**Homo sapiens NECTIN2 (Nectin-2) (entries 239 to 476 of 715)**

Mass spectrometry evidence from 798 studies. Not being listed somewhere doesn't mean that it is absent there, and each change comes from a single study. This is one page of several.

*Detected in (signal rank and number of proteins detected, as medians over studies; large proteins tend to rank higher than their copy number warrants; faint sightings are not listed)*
* NT2-D1 cells [#2500 of 4800 (1 study)]
* 293T cells [#2600 of 5400 (2 studies, 2000 to 3200)]
* gastric cancer cell lines [#3100 of 7500 (1 study)]
* coronary artery smooth muscle cells [#2100 of 3600 (2 studies, 2000 to 2200)]
* olfactory bulb [#2100 of 3300 (1 study)]
* MIA PaCa-2 cells [#2900 of 6500 (6 studies, 1500 to 3100)]
* UPMD2 cells [#2000 of 3200 (1 study)]
* cervical squamous cell carcinoma cells [#2900 of 6300 (1 study)]
* HEK293 cells [#3000 of 7100 (30 studies, middle half 2600 to 3800)]
* IMR-90 cells [#3100 of 7500 (1 study)]
* glioblastoma cells [#3100 of 7200 (3 studies, 1500 to 3800)]
* skin organoid epidermis [#3100 of 7100 (1 study)]
* platelets [#2200 of 3500 (3 studies, 1400 to 2400)]
* lung tumor [#3000 of 6600 (3 studies, 2300 to 3100)]
* cytotrophoblast progenitor cells [#2000 of 2900 (1 study)]
* colorectal tumor [#3700 of 10000 (1 study)]
* iPSC-derived myoblasts [#2800 of 5700 (1 study)]
* EBC-1 cells [#2600 of 5000 (2 studies, 1800 to 3400)]
* giant cell tumor of bone cells [#3100 of 7000 (1 study)]
* HK-2 cells (Homo sapiens with Severe acute respiratory syndrome coronavirus 2) [#2400 of 4300 (1 study)]
* Caco-2 cells [#2700 of 5200 (3 studies, 1900 to 3000)]
* SET-2 cells [#2800 of 5900 (1 study)]
* OE33 cells [#2700 of 5500 (1 study)]
* A2780 cells [#3200 of 7300 (3 studies, 2200 to 4200)]
* VCaP cells [#2900 of 6300 (2 studies, 1800 to 4100)]
* 293T cells (Homo sapiens with Severe acute respiratory syndrome coronavirus 2) [#3200 of 7600 (1 study)]
* adipose-derived stem cells [#2100 of 3100 (1 study)]
* Calu-3 cells (Homo sapiens with Severe acute respiratory syndrome coronavirus 2) [#3200 of 7400 (3 studies, 2300 to 4300)]
* pleura [#2800 of 5500 (1 study)]
* K562 cells [#3100 of 6900 (17 studies, middle half 2800 to 3500)]
* liver [#2600 of 4900 (11 studies, middle half 2000 to 3100)]
* craniopharyngioma [#2300 of 3600 (1 study)]
* KBM-7 cells [#3300 of 7500 (1 study)]
* BJ-5ta cells [#3000 of 6400 (1 study)]
* SW1990 cells [#3200 of 7000 (1 study)]
* iPSC-derived neuronal cells [#3300 of 7600 (1 study)]
* BT-549 cells [#2900 of 5900 (4 studies, 2200 to 4300)]
* LGG275 astrocytoma cells [#2800 of 5300 (1 study)]
* transplanted colon organoids [#3100 of 6700 (1 study)]
* KM12SM cells [#3100 of 6700 (1 study)]
* RPE1 cells [#2700 of 5100 (2 studies, 2400 to 3100)]
* MEG-01 cells [#3300 of 7400 (1 study)]
* LS1034 cells [#3400 of 7900 (1 study)]
* GP2d cells [#3000 of 6200 (1 study)]
* kidney cortex [#3000 of 6200 (1 study)]
* SK-MEL-28 cells [#4000 of 11000 (1 study)]
* brain organoids (Homo sapiens with Oropouche virus) [#2800 of 5200 (1 study)]
* RKO cells [#3300 of 7100 (4 studies, 2200 to 4600)]
* aortic smooth muscle cells [#2800 of 5300 (1 study)]
* NCI-H838 cells [#2200 of 3100 (1 study)]
* A549 cells (Homo sapiens with Influenza A virus) [#3600 of 8600 (3 studies, 2800 to 4000)]
* A549-hACE2 cells (Homo sapiens with Severe acute respiratory syndrome coronavirus 2) [#3200 of 6700 (1 study)]
* KM12C cells [#3200 of 6800 (1 study)]
* primary hepatocytes [#2900 of 5400 (2 studies, 2800 to 3000)]
* H460 cells [#3200 of 6500 (1 study)]
* naive pluripotent stem cells [#2600 of 4300 (1 study)]
* NCI-H2030 cells [#3000 of 5600 (2 studies, 2900 to 3000)]
* retinal pigment epithelium [#3300 of 7100 (1 study)]
* EA.hy926 cells [#3500 of 7900 (2 studies, 3200 to 3800)]
* Hep3B2.1-7 cells [#3200 of 6600 (1 study)]
* synovial fibroblasts [#3100 of 6000 (1 study)]
* A549-hACE2 cells [#3300 of 6700 (1 study)]
* kidney tubulointerstitium [#3300 of 6800 (1 study)]
* pancreatic tumor [#3600 of 8200 (2 studies, 3300 to 3900)]
* Panc-1 cells [#3200 of 6600 (5 studies, 2400 to 3400)]
* Caco-2 cells (Homo sapiens with Severe acute respiratory syndrome coronavirus 2) [#2900 of 5200 (3 studies, 2600 to 3600)]
* skin [#2800 of 5000 (2 studies, 2500 to 3100)]
* Capan-2 cells [#2800 of 4900 (1 study)]
* GAMG cells [#3400 of 7000 (2 studies, 3000 to 3800)]
* RH36 cells [#2600 of 4300 (1 study)]
* pluripotent stem cells [#3000 of 5600 (1 study)]
* A549 cells (Homo sapiens with Simian adenovirus Y25 with Severe acute respiratory syndrome coronavirus 2) [#3200 of 6400 (1 study)]
* 1321N1 cells [#4200 of 11000 (1 study)]
* pluripotent stem cell-derived neurons [#2600 of 4100 (1 study)]
* hTERT RPE-1 cells [#3600 of 7800 (2 studies, 3300 to 3800)]
* MV4-11 cells [#3400 of 7000 (4 studies, 2500 to 4500)]
* hepatocyte spheroids [#2500 of 3700 (1 study)]
* MCF10A cells [#3500 of 7400 (3 studies, 2300 to 4300)]
* Kasumi-1 cells [#3000 of 5200 (2 studies, 2400 to 3500)]
* dermal microvascular endothelial cells [#3300 of 6700 (2 studies, 2700 to 4000)]
* N/TERT-1 keratinocytes [#3400 of 6900 (1 study)]
* SKOV3-IP1 cells [#3300 of 6300 (1 study)]
* colorectal adenoma [#3000 of 5200 (2 studies, 2700 to 3300)]
* SUM159PT cells [#3000 of 5400 (2 studies, 2500 to 3500)]
* skull [#2700 of 4200 (2 studies, 1900 to 3500)]
* soleus muscle [#3100 of 5800 (1 study)]
* LM2 cells [#3600 of 7400 (1 study)]
* colon [#2800 of 4600 (4 studies, 2100 to 3600)]
* MelJuSo cells [#3400 of 6700 (1 study)]
* AML cells [#3100 of 5700 (1 study)]
* MCF7 and T47D cells [#3600 of 7400 (1 study)]
* HL-60 cells [#3200 of 5900 (1 study)]
* T47D cells [#3200 of 5900 (3 studies, 2000 to 3400)]
* liver spheroids [#3200 of 5900 (1 study)]
* intestinal epithelial cell monolayers [#3100 of 5500 (1 study)]
* valve interstitial cells [#3600 of 7600 (1 study)]
* SK-HEP-1 cells [#2500 of 3600 (1 study)]
* H441 cells [#3600 of 7600 (3 studies, 1700 to 3900)]
* THP-1 macrophages (Homo sapiens with Vaccinia virus) [#3600 of 7200 (1 study)]
* SCC13 cells [#2800 of 4400 (1 study)]
* SCaBER cells [#3100 of 5400 (1 study)]
* THP-1 macrophages [#3100 of 5500 (5 studies, 1900 to 3500)]
* microglia [#3600 of 7200 (1 study)]
* differentiated neural progenitor cells [#3300 of 5900 (1 study)]
* foreskin fibroblasts [#3600 of 7200 (1 study)]
* cardiac organoids [#3400 of 6600 (1 study)]
* H9 embryonic stem cells [#2900 of 4600 (1 study)]
* BT-20 cells [#3800 of 8100 (1 study)]
* osteoblasts [#3600 of 7100 (1 study)]
* HaCaT cells [#4000 of 8400 (3 studies, 2900 to 4000)]
* HFFF-TERT fibroblasts (Homo sapiens with Vaccinia virus) [#3600 of 6900 (2 studies, 3400 to 3800)]
* peripheral blood mononuclear cells [#3500 of 6500 (2 studies, 3200 to 3700)]
* prefrontal cortex [#4000 of 8500 (1 study)]
* CA1 region of hippocampus [#3200 of 5300 (1 study)]
* rectal cancer [#2700 of 4000 (1 study)]
* SK-N-BE(2) cells [#3800 of 7600 (1 study)]
* OV81.2 cells [#3700 of 7200 (1 study)]
* medulloblastoma [#4000 of 8200 (1 study)]
* left ventricle [#3600 of 6700 (2 studies, 3600 to 3700)]
* medulloblastoma tumor [#4000 of 8300 (1 study)]
* Ewing sarcoma cells [#3800 of 7300 (1 study)]
* exocrine pancreas parenchyma [#3400 of 5900 (1 study)]
* synovial membrane [#3700 of 7000 (1 study)]
* Huh7 xenograft tumor (Homo sapiens with Mus musculus) [#3000 of 4400 (1 study)]
* SK-OV-3 cells [#3100 of 4900 (1 study)]
* 22Rv1 cells [#3400 of 5800 (2 studies, 2800 to 4100)]
* SK-N-SH cells (Homo sapiens with Severe acute respiratory syndrome coronavirus 2) [#3100 of 4600 (1 study)]
* HLE-B3 cells [#3100 of 4600 (1 study)]
* T24 cells [#3400 of 5700 (3 studies, 2000 to 3600)]
* HFFF-TERT fibroblasts [#3800 of 6900 (2 studies, 3700 to 3900)]
* AC16 cells (Homo sapiens with Severe acute respiratory syndrome coronavirus 2) [#3000 of 4400 (1 study)]
* BLM cells [#4000 of 7700 (1 study)]
* osteosarcoma cells [#3900 of 7100 (1 study)]
* A549 cells (Homo sapiens with Human adenovirus C serotype 5) [#3500 of 5600 (1 study)]
* CaOV3 cells [#3300 of 5000 (1 study)]
* SH-SY5Y cells [#4100 of 8000 (6 studies, 3100 to 5600)]
* BT40 cells [#3100 of 4600 (1 study)]
* fibroblasts (Homo sapiens with Human betaherpesvirus 5) [#3900 of 6900 (1 study)]
* melanoma [#4000 of 7300 (3 studies, 3000 to 4100)]
* SW1463 cells [#4400 of 8600 (1 study)]
* SK-MEL-147 cells [#4200 of 8000 (1 study)]
* OECM-1 cells [#3900 of 6700 (1 study)]
* T-REx-293 cells [#4000 of 7100 (2 studies, 2600 to 5400)]
* HEK293 Flp-In cells [#4400 of 8400 (1 study)]
* dentate gyrus [#3300 of 4900 (1 study)]
* A375R cells [#3600 of 5600 (1 study)]
* interventricular septum [#3600 of 5400 (1 study)]
* LNCaP cells [#3900 of 6400 (4 studies, 3300 to 4400)]
* A375 cells [#4100 of 7000 (6 studies, 1900 to 6000)]
* hippocampus [#3500 of 5300 (1 study)]
* HEL92.1.7 cells [#3700 of 5800 (1 study)]
* CD34+ hematopoietic stem/progenitor cells [#4100 of 7000 (1 study)]
* stem cell-derived cerebral organoids [#3700 of 5600 (1 study)]
* Panc 10.05 cells [#3600 of 5500 (1 study)]
* DAOY cells [#3800 of 5900 (2 studies, 3000 to 4600)]
* BE(2)-C cells [#4300 of 7400 (1 study)]
* NCI-H1975 cells [#4400 of 7900 (1 study)]
* KG-1 cells [#3900 of 6000 (1 study)]
* SNU-423 cells [#4000 of 6600 (1 study)]
* tumor pericytes [#3700 of 5600 (1 study)]
* MEL202 R625G-DEG cells [#4500 of 7900 (1 study)]
* pancreatic stroma [#3700 of 5300 (1 study)]
* glioma stem cells [#4200 of 7000 (1 study)]
* SW620 cells [#4200 of 6800 (3 studies, 3700 to 4200)]
* bronchial epithelial cells (Homo sapiens with Severe acute respiratory syndrome coronavirus 2) [#3700 of 5400 (1 study)]
* hippocampal graft (Homo sapiens with Mus musculus) [#4500 of 7600 (1 study)]
* cancer cell lines [#4100 of 6600 (1 study)]
* liver metastasis [#4300 of 7000 (1 study)]
* HaCaT cells (Homo sapiens with Human alphaherpesvirus 1) [#3900 of 5800 (1 study)]
* Flp-In 293 cells [#4500 of 7700 (1 study)]
* mammary xenograft tumor (Homo sapiens with Mus musculus) [#4700 of 8100 (1 study)]
* GSC456 glioblastoma stem cells [#4400 of 7000 (1 study)]
* SNU-C5 cells [#4800 of 8000 (1 study)]
* SK-MEL-2 cells [#4400 of 6600 (1 study)]
* fibroblasts (Homo sapiens with Murine respirovirus) [#4600 of 7300 (1 study)]
* SNU-C5 cells (Homo sapiens with Escherichia coli) [#5200 of 9100 (1 study)]
* AsPC-1 cells [#4600 of 6700 (1 study)]
* 1BR3-hTERT cells [#4900 of 7400 (1 study)]
* NALM-6 cells [#5100 of 8100 (1 study)]
* PSN1 cells [#5400 of 8900 (1 study)]
* MD55A3 cells [#5000 of 7700 (1 study)]
* mobilized peripheral blood CD34+ cells [#5200 of 8300 (1 study)]
* HFFF-TERT fibroblasts (Homo sapiens with human cytomegalovirus) [#4900 of 7300 (1 study)]
* U937 cells [#5000 of 7300 (1 study)]
* NCI-H660 cells [#6100 of 9500 (1 study)]
* Merkel cell carcinoma xenograft tumor (Homo sapiens with Mus musculus) [#7400 of 11000 (1 study)]

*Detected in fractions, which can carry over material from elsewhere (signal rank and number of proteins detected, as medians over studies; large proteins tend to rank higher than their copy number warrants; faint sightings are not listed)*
* T128 cells, cell surface [#72 of 2800 (1 study)]
* SUP-B15 cells, cell surface [#73 of 2300 (1 study)]
* pancreatic cancer cell lines, cell surface [#90 of 3600 (1 study)]
* OVCAR-8 cells, cell surface [#65 of 1300 (1 study)]
* TOM-1 cells, cell surface [#110 of 2300 (1 study)]
* pancreatic stellate cells, cell surface [#98 of 1800 (1 study)]
* N/TERT keratinocytes, cell surface [#120 of 2800 (1 study)]
* RS4;11 cells, cell surface [#130 of 2600 (1 study)]
* B-ALL cell lines, cell surface [#75 of 750 (1 study)]
* colorectal cancer organoids, culture medium [#170 of 3700 (1 study)]
* THP-1 cells, cell surface [#65 of 540 (1 study)]
* MDA-MB-231 cells, cell surface [#55 of 310 (2 studies, 46 to 64)]
* HFFF-TERT fibroblasts, cell surface [#140 of 1900 (2 studies, 130 to 150)]
* MIA PaCa-2 cells, cell surface [#120 of 1300 (1 study)]
* REH cells, cell surface [#190 of 2300 (1 study)]
* HaCaT cells, cell surface [#140 of 1100 (1 study)]
* 1411H cells, culture medium [#130 of 990 (1 study)]
* PANC-1 cells, cell surface [#170 of 1400 (1 study)]
* monocytes, cell surface [#100 of 500 (1 study)]
* retina, lysis buffer extract [#360 of 4400 (1 study)]
* ARPE-19 cells, early endosomes [#280 of 2600 (1 study)]
* urine, extracellular vesicles [#290 of 2200 (4 studies, 160 to 480)]
* CD14+ monocytes, cell surface [#140 of 500 (1 study)]
* H1299 cells, extracellular vesicles [#160 of 640 (1 study)]
* ARPE-19 cells, extracellular vesicles [#260 of 1700 (1 study)]
* retina, RIPA buffer extract [#440 of 4600 (1 study)]
* COLO 205 cells, culture medium [#310 of 2200 (1 study)]
* HF-TERT fibroblasts, cell surface (Homo sapiens with human cytomegalovirus) [#290 of 1700 (1 study)]
* cardiac progenitor cells, extracellular vesicles [#270 of 1300 (1 study)]
* glioblastoma cells, mitochondria-associated membranes [#660 of 7500 (1 study)]
* trophectoderm stem cells, extracellular vesicles [#370 of 2300 (1 study)]
* A549 cells, early endosomes (Homo sapiens with Influenza A virus) [#680 of 7400 (1 study)]
* pancreatic cancer cell lines, culture medium [#330 of 1800 (1 study)]
* AGS cells, extracellular vesicles (Homo sapiens with Helicobacter pylori) [#320 of 1600 (1 study)]
* LS1034 cells, culture medium [#610 of 5700 (1 study)]
* BEL-1 cells, cell surface [#390 of 2300 (1 study)]
* iPSC-derived astrocytes, extracellular vesicles [#490 of 3600 (1 study)]
* HUVEC, extracellular matrix deposit [#340 of 1700 (1 study)]
* ARPE-19 cells, late endosomes [#400 of 2400 (1 study)]
* WI-26 fibroblasts, culture medium [#370 of 2000 (1 study)]
* BxPC-3 cells, culture medium [#420 of 2600 (1 study)]
* amniotic fluid, depleted of abundant proteins (Homo sapiens with Human cytomegalovirus) [#260 of 960 (1 study)]
* AGS cells, extracellular vesicles [#320 of 1400 (1 study)]
* SH-SY5Y cells, cell surface [#410 of 2300 (1 study)]
* SW480 cells, culture medium [#640 of 5100 (1 study)]
* MDA-MB-231 cells, membranes [#630 of 4300 (1 study)]
* HT-29 cells, culture medium [#450 of 2200 (1 study)]
* MIA PaCa-2 cells, culture medium [#320 of 1100 (1 study)]
* MOLM-14 cells, extracellular vesicles [#520 of 2800 (1 study)]
* iPSC-derived astrocytes, extracellular vesicles (Homo sapiens with JC polyomavirus) [#600 of 3600 (1 study)]
* A549 cells, late endosomes (Homo sapiens with Influenza A virus) [#880 of 7200 (1 study)]
* PANC-1 cells, culture medium [#390 of 1400 (2 studies, 340 to 450)]